**Human U2OS cell lipids (negative mode) after 24 hours of dimerizer-driven integrated stress response versus untreated**

U2OS osteosarcoma cells express Dmr-PERK, a form of the stress kinase PERK that is activated when the small molecule AP20187 dimerizes it. Active PERK phosphorylates eIF2α and triggers the integrated stress response in isolation. Here, cells treated for 24 hours are compared with untreated cells.

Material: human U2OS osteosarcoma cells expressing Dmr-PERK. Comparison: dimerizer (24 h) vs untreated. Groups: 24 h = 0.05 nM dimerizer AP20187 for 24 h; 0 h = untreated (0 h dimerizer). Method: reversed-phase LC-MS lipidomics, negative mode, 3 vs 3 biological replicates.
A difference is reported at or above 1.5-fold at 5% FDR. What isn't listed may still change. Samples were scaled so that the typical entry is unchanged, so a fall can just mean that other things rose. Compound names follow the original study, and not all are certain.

Of 289 compounds compared, 10 were higher and 38 lower in “24 h” than in “0 h”.

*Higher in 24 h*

| Molecule | Factor |
| --- | --- |
| PE O-18:0/22:4 | 2.5x |
| PE O-16:0/22:4 | 2.4x |
| PG 16:1/18:1 | 2.1x |
| PC O-18:0_20:4 | 2x |
| PE O-18:0/20:4 | 2x |
| PC O-16:0_20:4 | 1.9x |
| Cer 16:1;O2/18:1 | 1.9x |
| PC P-18:1_20:4 | 1.9x |
| PE O-16:0/20:4 | 1.9x |
| Cer 18:1;O2/16:1 | 1.9x |

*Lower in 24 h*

| Molecule | Factor |
| --- | --- |
| PE P-16:0/16:0 | 2.6x |
| PE 18:1/20:5 | 2.4x |
| PE 20:3/17:1 | 2.3x |
| PE 16:0/14:0 | 2.3x |
| PE P-18:0/16:0 | 2.2x |
| PE 18:2/18:1 | 2.2x |
| PE 16:0/16:0 | 2.2x |
| PE 16:1/18:1 | 2.2x |
| PE 16:0/16:1 or PE 14:0/18:1 | 2x |
| PE 20:4/16:1 | 2x |
| PE 20:2/20:4 | 2x |
| PE 17:1/18:1 | 1.9x |
| PE 16:0_18:2 | 1.9x |
| PI 18:1_16:1 | 1.9x |
| PE 17:1_20:4 | 1.9x |
| PG 22:6_22:6 | 1.9x |
| PS 18:0_16:0 | 1.9x |
| PE 16:1/16:0 | 1.8x |
| PE 20:4/18:1 | 1.8x |
| PI 22:5_18:0 | 1.8x |
| PE 18:1/18:1 | 1.8x |
| PE 20:3/18:1 | 1.7x |
| PE 16:0/18:1 | 1.7x |
| PE O-18:1/20:4;O | 1.7x |
| PE 15:0/18:1 | 1.6x |
| PG 22:5_22:6 | 1.6x |
| PE 18:0/16:1 | 1.6x |
| PI 18:1_18:1 | 1.6x |
| PE 20:4/20:1 | 1.6x |
| PE 20:1/20:4 | 1.6x |
| PE 18:1_20:4 | 1.6x |
| PE 18:1/22:5 | 1.6x |
| PI 18:1_20:3 | 1.6x |
| PE O-18:2/20:4;O | 1.6x |
| PC 14:0/14:0 | 1.5x |
| PG 22:6_22:5 | 1.5x |
| PC 14:0_16:0 | 1.5x |
| PI 22:6_18:0 | 1.5x |

Ether-linked PE and PC carrying 20:4 or 22:4 chains increase, as do C16 ceramides. Many PE species with saturated or monounsaturated chains fall about twofold, including the plasmalogens PE P-16:0/16:0 and PE P-18:0/16:0.